# Man1a2, Mannosyl-oligosaccharide 1,2-alpha-mannosidase IB in Mus musculus

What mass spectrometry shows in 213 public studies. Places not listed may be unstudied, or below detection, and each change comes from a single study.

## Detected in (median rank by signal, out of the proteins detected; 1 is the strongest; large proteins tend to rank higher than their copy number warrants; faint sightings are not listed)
* lung neutrophils  rank 270 of 4200 (1 study)
* cerebrospinal fluid  rank 610 of 1900 (3 studies, 560 to 820)
* hepatoma cells  rank 1400 of 8600 (1 study)
* small intestine epithelium  rank 1200 of 4900 (1 study)
* podocytes  rank 1400 of 5500 (2 studies, 1200 to 1500)
* cytotoxic T cells  rank 1700 of 6800 (2 studies, 1500 to 1900)
* colon epithelium (Mus musculus with Citrobacter rodentium)  rank 1700 of 6300 (1 study)
* glomeruli  rank 2100 of 9700 (1 study)
* MEF cells  rank 1600 of 5100 (1 study)
* MIN6 cells  rank 2000 of 8300 (1 study)
* Y1 cells  rank 1300 of 3400 (1 study)
* KP-1 cells  rank 1400 of 3600 (1 study)
* skeletal muscle fibers  rank 1000 of 1800 (1 study)
* fibroblasts  rank 2100 of 7900 (1 study)
* NIH-3T3 cells  rank 1900 of 6200 (4 studies, 690 to 2700)
* colon epithelial cells  rank 2100 of 6800 (3 studies, 1900 to 2600)
* intestinal epithelial cells  rank 2200 of 7300 (1 study)
* Paneth cells (Mus musculus with Salmonella enterica)  rank 1800 of 4600 (1 study)
* KPK cells  rank 1600 of 3700 (1 study)
* cultured microglia  rank 2300 of 7000 (1 study)
* Paneth cells  rank 1800 of 4600 (1 study)
* glomerulus  rank 2300 of 7200 (2 studies, 1600 to 3100)
* cortex  rank 2400 of 6700 (1 study)
* colon  rank 2700 of 8200 (4 studies, 1400 to 4200)
* kidney glomerulus  rank 2800 of 8800 (1 study)
* forebrain excitatory neurons  rank 2100 of 4700 (1 study)
* pericytes  rank 2200 of 5000 (1 study)
* induced regulatory T cells  rank 2000 of 3800 (1 study)
* hepatocytes  rank 2700 of 7100 (2 studies, 1800 to 3500)
* RAW264.7 cells  rank 2600 of 6200 (1 study)
* pancreas  rank 3000 of 7900 (1 study)
* BMA3.1A7 cells  rank 2500 of 5500 (1 study)
* embryonic fibroblasts  rank 2800 of 6500 (15 studies, middle half 2300 to 3000)
* microglia  rank 2800 of 6300 (7 studies, 2000 to 5000)
* tenocytes  rank 2800 of 6200 (1 study)
* J774A.1 cells  rank 2800 of 5900 (1 study)
* mast cells  rank 2900 of 6600 (1 study)
* Th2 cells  rank 3100 of 7100 (1 study)
* pancreatic islets  rank 3100 of 7200 (4 studies, 2800 to 4000)
* lung fibroblasts  rank 3100 of 7100 (1 study)
* cerebral cortex  rank 3200 of 7200 (3 studies, 3000 to 5200)
* immortalized bone marrow-derived macrophages  rank 2800 of 5700 (2 studies, 2600 to 3100)
* T-cell blasts  rank 2500 of 4100 (1 study)
* bone marrow-derived macrophages  rank 3200 of 7000 (4 studies, 2800 to 3600)
* gastric epithelial cells  rank 2600 of 4400 (1 study)
* gonadal white adipocytes  rank 3400 of 7600 (1 study)
* dorsal root ganglion  rank 3600 of 7900 (3 studies, 870 to 3900)
* distal colon  rank 3100 of 6000 (1 study)
* sperm  rank 2800 of 4700 (2 studies, 2400 to 3100)
* ovary  rank 3400 of 6900 (2 studies, 2700 to 4000)
* Hepa 1-6 cells  rank 3600 of 7800 (1 study)
* mIMCD3 cells  rank 3000 of 5400 (1 study)
* embryo head  rank 3500 of 7400 (1 study)
* hippocampal neurons  rank 3500 of 7300 (2 studies, 3000 to 4100)
* C2C12 cells  rank 3500 of 7200 (1 study)
* jejunum  rank 3700 of 7600 (2 studies, 1900 to 5400)
* cortical cultures (Mus musculus with Human alphaherpesvirus 1)  rank 2700 of 4100 (1 study)
* CD8+ T cells  rank 3500 of 6900 (8 studies, middle half 3200 to 4100)
* spinal cord macrophages  rank 3900 of 8400 (1 study)
* proximal colon  rank 3400 of 5900 (1 study)
* cardiac outflow tract  rank 3500 of 6200 (1 study)
* large intestine  rank 3700 of 7300 (1 study)
* stomach  rank 3800 of 7700 (3 studies, 3100 to 5100)
* cortical neurons  rank 3700 of 6900 (3 studies, 2700 to 3700)
* B cells  rank 3600 of 6800 (2 studies, 3000 to 4200)
* Neuro-2a cells  rank 3800 of 7200 (2 studies, 3300 to 4300)
* ileum  rank 3500 of 6100 (1 study)
* small intestine  rank 3500 of 6000 (2 studies, 3400 to 3500)
* BV-2 cells  rank 3500 of 6200 (3 studies, 2700 to 3700)
* liver  rank 3600 of 6400 (22 studies, middle half 3300 to 4200)
* NSC-34 cells  rank 3600 of 6300 (1 study)
* calvarial osteoblasts  rank 3200 of 4800 (1 study)
* embryonic stem cells  rank 3600 of 6400 (5 studies, 2700 to 4500)
* immortalized macrophages  rank 3200 of 4900 (1 study)
* testis  rank 4300 of 8400 (3 studies, 3500 to 6100)
* colon (Mus musculus with Citrobacter rodentium)  rank 3200 of 4700 (1 study)
* thoracic aorta  rank 4200 of 7900 (1 study)
* kidney  rank 3900 of 6800 (5 studies, 2600 to 6400)
* Ba/F3 cells  rank 3300 of 4900 (1 study)
* activated B cells  rank 4200 of 7800 (2 studies, 3900 to 4500)
* spleen B cells  rank 3500 of 5300 (1 study)
* skin fibroblasts  rank 3500 of 5400 (1 study)
* lung  rank 4000 of 7000 (3 studies, 2300 to 4600)
* muscle stem cells  rank 4000 of 6900 (1 study)
* MH22a cells  rank 3800 of 6300 (1 study)
* small cell lung cancer cells  rank 3600 of 5700 (1 study)
* spleen  rank 4400 of 8500 (4 studies, 1200 to 5700)
* hippocampus  rank 4100 of 7300 (6 studies, 2400 to 5300)
* LLC cells  rank 3600 of 5500 (1 study)
* intestine  rank 4400 of 7800 (2 studies, 3800 to 5000)
* kidney tubules  rank 3700 of 5600 (1 study)
* Th17 cells  rank 3900 of 6000 (1 study)
* MutuDC cells  rank 4000 of 6400 (1 study)
* ML-1 cells  rank 4200 of 7000 (1 study)
* liver sinusoidal endothelial cells  rank 4000 of 6500 (1 study)
* bone marrow  rank 4000 of 6200 (1 study)
* CD4+ T cells  rank 4200 of 7100 (3 studies, 4100 to 4900)
* cortical astrocytes  rank 4100 of 6500 (1 study)
* hematopoietic progenitor cells  rank 4100 of 6600 (1 study)
* bone marrow inflammatory monocytes  rank 4200 of 6700 (1 study)
* pancreatic cancer cells  rank 4400 of 7100 (1 study)
* γδT17 cells  rank 4100 of 6100 (1 study)
* cerebellum  rank 4100 of 6000 (3 studies, 3400 to 4900)
* hypothalamus  rank 4300 of 6800 (2 studies, 4000 to 4700)
* retina  rank 4500 of 7300 (1 study)
* somites  rank 4600 of 7500 (1 study)
* B16-F10 cells  rank 4600 of 7400 (1 study)
* primary myoblasts  rank 4200 of 6000 (1 study)
* N9 microglia  rank 4300 of 6300 (1 study)
* brain endothelial cells  rank 4400 of 6400 (2 studies, 3700 to 5000)
* gonadal adipose tissue  rank 4400 of 6400 (1 study)
* brain  rank 4800 of 7500 (6 studies, 3500 to 6000)
* posterior presomitic mesoderm  rank 4700 of 7400 (1 study)
* primary neurons  rank 5300 of 9200 (1 study)
* spermatocytes  rank 4700 of 7000 (1 study)
* anterior presomitic mesoderm  rank 5000 of 7500 (1 study)
* thymus  rank 5100 of 7900 (2 studies)
* peritoneal macrophages  rank 4700 of 6800 (1 study)
* IMG microglial cells  rank 5100 of 7700 (2 studies, 4700 to 5500)
* spinal cord stem cell cultures  rank 5400 of 7700 (1 study)
* blood progenitor cells  rank 5700 of 8300 (1 study)
* thalamus  rank 5900 of 8800 (1 study)

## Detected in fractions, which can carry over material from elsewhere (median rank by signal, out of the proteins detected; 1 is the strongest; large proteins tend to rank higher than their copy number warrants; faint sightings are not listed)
* COPI vesicles  rank 110 of 560 (1 study)
* placenta, extracellular vesicles  rank 320 of 1200 (1 study)
* intestine, integral membranes  rank 440 of 1900 (1 study)
* bone marrow, membranes  rank 1600 of 8900 (1 study)

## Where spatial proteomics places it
* Golgi apparatus  kidney
* endoplasmic reticulum and golgi apparatus  E14TG2a cells
* mitochondrion (UniProt gives Golgi)  cortical neurons

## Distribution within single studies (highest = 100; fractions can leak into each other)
* podocytes 100, glomerular endothelial cells 5
* brain 100, liver 89, kidney 52
* dorsal root ganglion 100, paw skin 28, dorsal spinal cord 19
* fractions of 4T1 cells: motile vesicles 100, 2800 g pellet 76, blebbisomes 26, large extracellular vesicles 19, down to small extracellular vesicles 19

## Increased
* primary B cells from mouse lymph nodes, activated in culture | rapamycin vs no rapamycin, both with anti-IgM + anti-CD40 + IL-4 | 2.7x (n=3)
* primary B cells from mouse lymph nodes | activated vs naive | 3.9x (n=3)
* CD19+ B cells sorted from lymph nodes of adult C57BL/6 mice | LPS and IL-4 (24 h) vs naive | 1.6x (n=3)
* B cells purified from lymph nodes of adult C57BL/6 mice | anti-CD40 (40 h) vs naive | 2.1x (n=3)
* B cells purified from lymph nodes of adult C57BL/6 mice | anti-CD40 + IL-4 (40 h) vs naive | 4x (n=3)
* B cells purified from lymph nodes of adult C57BL/6 mice | anti-IgM (40 h) vs naive | 3.3x (n=3)
* B cells purified from lymph nodes of adult C57BL/6 mice | anti-IgM + anti-CD40 (40 h) vs naive | 3.3x (n=3); this study has 2 more such comparisons
* primary CD4+ T cells from mice transduced with an empty vector | CD3/CD28 activation for 48 h vs non-stimulated, empty vector | 1.6x (n=4)
* mouse embryonic fibroblasts and early iPSC colonies during reprogramming with Yamanaka factors | CYLD-deficient vs wild-type, day 3 of reprogramming | 1.8x (n=3)
* mouse embryonic fibroblasts and early iPSC colonies during reprogramming with Yamanaka factors | CYLD-deficient vs wild-type, day 4 of reprogramming | 1.8x (n=3)
* cytoplasmic fraction of livers from 3-month-old C57BL/6 mice | hepatocyte-specific Atg7 knockout vs control | 2.5x
* liver of adult male CD2F1 mice | C26 tumour-bearing cachexia vs PBS control, both vehicle-treated | 2.2x (n=4)
* lung of adult C57BL/6J mice | bleomycin (21 days) vs PBS, in wild type | 1.4x (n=3)
* matrix vesicles isolated from extracellular matrix of MC3T3-E1 mouse osteoblast cultures | day 21 vs day 7 of osteogenic differentiation | 1.9x (n=3)
* mouse NIH-3T3 fibroblasts | valinomycin with oleic acid vs valinomycin alone | quantified only in Valinomycin + oleic acid (n=3)
* sorted male germ cells from mouse testis | zygotene vs leptotene spermatocytes | 1.7x (n=3)

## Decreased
* primary B cells from mouse lymph nodes | MYCi361 vs untreated, both activated | 3.3x (n=3)
* brain of C57BL/6J mice | 4 weeks vs 1 week of age | 1.5x (n=9)
* mouse Hepa1-6 hepatoma cells | 6-AN/Cys@ZIF-8 (24 h) vs untreated | 2.3x (n=4)
* kidney of C57BL/6J mice | 4 weeks vs 1 week of age | 2x (n=10)
* SILAC heavy-labelled mouse MIN6 insulinoma cells | lean-mouse adipocyte EVs (ultracentrifugation) vs vehicle | 1.7x (n=4)
* mouse NIH-3T3 fibroblasts | valinomycin vs vehicle | quantified only in DMSO control (n=3)
* mouse NIH/3T3 fibroblasts | cycloheximide vs control | 2.1x (n=4)
* conditioned medium of cultured pancreatic cancer cells derived from KPCP mouse tumors | BB94 vs DMSO | 2.3x (n=3)
* sorted male germ cells from mouse testis | round spermatids vs late diplotene spermatocytes | 1.5x (n=3)
* sciatic nerve of C57BL/6J mice | 14-week-old vs 4-week-old females | 1.9x (n=3)

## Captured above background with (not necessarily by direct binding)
* lysosome immunoprecipitates from liver of adult mice | LysoTag (L+) lysosome IP vs control (L-) IP | 36x (n=3)

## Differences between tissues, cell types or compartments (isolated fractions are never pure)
* extracellular vesicles from mouse 4T1 breast cancer cells | MoVes vs small EVs | 5.9x higher (n=3)
* extracellular vesicles from mouse 4T1 breast cancer cells | MoVes vs large EVs | 4.6x higher (n=3)
* Mus musculus | dorsal spinal cord vs dorsal root ganglia | 4.9x lower (n=6)
* Mus musculus | kidney vs brain | 1.9x lower (n=2)
* Mus musculus | podocytes vs endothelial cells | 11x higher (n=5)
* Mus musculus T-cell blasts | TIS vs parental cell lysate | 2.9x lower (n=3)